## Pseudomonas aeruginosa PA14_35210 (Putative transcriptional regulator, TetR family) [A0A0H2ZB50]

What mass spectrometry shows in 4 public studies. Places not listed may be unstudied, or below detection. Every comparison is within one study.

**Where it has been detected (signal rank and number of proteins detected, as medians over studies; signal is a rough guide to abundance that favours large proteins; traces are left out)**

- cultured cells  #1900 of 2800 (3 studies, 1100 to 2400)

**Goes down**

- nutrient-replete growth vs 48 h nitrogen starvation — Pseudomonas aeruginosa UCBPP-PA14 cells in MOPS minimal medium — 1.9x (n=4)
- 3 h vs 1 h of growth — Pseudomonas aeruginosa PA14 liquid cultures — 1.7x (n=4)